**Bacillus subtilis fliH Probable flagellar assembly protein FliH**

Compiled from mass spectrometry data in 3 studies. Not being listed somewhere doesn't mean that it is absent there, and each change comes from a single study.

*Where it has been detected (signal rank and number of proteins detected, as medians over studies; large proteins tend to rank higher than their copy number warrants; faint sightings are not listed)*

cultured cells	rank 1100 of 1800 (1 study)
pellicle biofilm	rank 1300 of 2500 (1 study)

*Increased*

Bacillus subtilis cultures grown in LB medium at 37 °C; 60 min at 54 °C vs before heat shock, wild type: 2.9x (n=3)

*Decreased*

pellicle biofilm of Bacillus subtilis NCIB 3610; 20 h vs 8 h of biofilm growth: 2.7x (n=3)
pellicle biofilm of Bacillus subtilis NCIB 3610; 32 h vs 8 h of biofilm growth: 3.4x (n=3)